yciI (Enzyme) in Pseudomonas putida

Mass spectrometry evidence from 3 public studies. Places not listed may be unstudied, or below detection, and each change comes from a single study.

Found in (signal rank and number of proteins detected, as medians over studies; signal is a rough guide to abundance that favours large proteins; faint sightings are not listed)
- cultured cells	rank 1000 of 2600 (3 studies, 950 to 1400)

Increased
- Pseudomonas putida KT2440 cells in early exponential growth | 0.2 mM NaF vs no NaF in crcB deletion | 1.6-fold (n=3)

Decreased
- Pseudomonas putida KT2440 cells | 50 uM PQQ vs DMSO, start-phase culture | 1.9-fold (n=4)